Danio rerio ndufa6 – NADH dehydrogenase [ubiquinone] 1 alpha subcomplex subunit 6

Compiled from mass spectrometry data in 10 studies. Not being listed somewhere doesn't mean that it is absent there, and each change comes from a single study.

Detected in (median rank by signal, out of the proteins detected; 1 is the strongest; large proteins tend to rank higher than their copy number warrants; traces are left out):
- ventricle  no. 260 of 5000 (1 study)
- atrium  no. 330 of 5300 (1 study)
- heart atrium  no. 210 of 830 (1 study)
- liver  no. 1000 of 5200 (1 study)
- eye  no. 750 of 2700 (1 study)
- larval trunk  no. 1200 of 5700 (1 study)
- heart  no. 550 of 1200 (1 study)
- sperm  no. 1200 of 4700 (1 study)
- endothelial cells  no. 870 of 2000 (1 study)
- PAC2 cells  no. 2000 of 6400 (1 study)
- larva  no. 2100 of 6000 (1 study)